## DGK1 – Diacylglycerol kinase 1, Arabidopsis thaliana [Q39017]

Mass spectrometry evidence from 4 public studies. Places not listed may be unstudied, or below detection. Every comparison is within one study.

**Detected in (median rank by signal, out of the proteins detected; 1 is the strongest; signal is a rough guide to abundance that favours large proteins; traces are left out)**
whole plant | no. 3600 of 10000 (1 study)
root | no. 4900 of 7800 (2 studies, 4800 to 5100)

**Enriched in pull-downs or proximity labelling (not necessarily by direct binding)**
CASP1-TurboID vs plasma membrane TurboID (SYP122) — streptavidin pull-downs from roots of Arabidopsis thaliana seedlings fed biotin — quantified only in CASP1-TurboID (n=3)